## Bordetella pertussis BP2338, Phosphate-specific transport system accessory protein PhoU homolog

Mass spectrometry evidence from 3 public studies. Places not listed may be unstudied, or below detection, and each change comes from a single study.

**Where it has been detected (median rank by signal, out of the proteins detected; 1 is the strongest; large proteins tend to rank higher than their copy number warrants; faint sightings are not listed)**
  cultured cells: #730 of 1900 (2 studies, 630 to 830)

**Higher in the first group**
  iron-depleted vs iron-replete medium, wild type — Bordetella pertussis Tohama I cultured in Steiner-Scholte medium — 2.6x (n=4)

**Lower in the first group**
  hfq deletion vs wild type, both in iron-depleted medium — Bordetella pertussis Tohama I cultured in Steiner-Scholte medium — 2.3x (n=4)